# PA1335, Probable two-component response regulator in Pseudomonas aeruginosa

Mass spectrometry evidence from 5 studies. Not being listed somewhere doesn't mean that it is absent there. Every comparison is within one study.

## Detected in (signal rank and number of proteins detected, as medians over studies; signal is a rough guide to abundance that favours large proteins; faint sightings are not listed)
* cultured cells | rank 2200 of 3800 (5 studies, 1700 to 2600)
* cultured cells (Pseudomonas aeruginosa with Pseudomonas phage phiKZ) | rank 2300 of 3300 (1 study)

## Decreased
* oxaborole-resistant mutant 5 vs wild type, in Pseudomonas aeruginosa cultured in LB medium to early stationary phase: 1.7-fold (n=4)
* oxaborole-resistant mutant 7 vs wild type, in Pseudomonas aeruginosa cultured in LB medium to early stationary phase: 1.9-fold (n=4)
* oxaborole-resistant mutant 10 vs wild type, in Pseudomonas aeruginosa cultured in LB medium to early stationary phase: 2.2-fold (n=4)
* oxaborole-resistant mutant 11 vs wild type, in Pseudomonas aeruginosa cultured in LB medium to early stationary phase: 1.9-fold (n=4)